Title: Caldesmon (CALD1), Gallus gallus

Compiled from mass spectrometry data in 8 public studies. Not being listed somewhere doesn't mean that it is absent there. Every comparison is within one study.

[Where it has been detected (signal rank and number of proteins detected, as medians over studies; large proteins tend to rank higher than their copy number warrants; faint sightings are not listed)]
- embryonic fibroblasts [no. 64 of 2300 (1 study)]
- bursa of Fabricius (Gallus gallus with Reticuloendotheliosis virus) [no. 280 of 5600 (1 study)]
- chondrogenic micromass culture [no. 620 of 5900 (1 study)]
- breast muscle [no. 320 of 1300 (1 study)]
- liver [no. 1200 of 3300 (2 studies, 850 to 1600)]
- brain [no. 2200 of 6300 (1 study)]

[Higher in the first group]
- chondrogenic micromass cultures from chicken embryonic limb bud chondroprogenitor cells | day 15 vs day 1 of chondrogenic culture | 2.3-fold (n=3)

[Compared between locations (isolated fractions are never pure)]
- Gallus gallus embryo cells | migrasomes (collagen) vs cell body | 1.3-fold higher (n=3)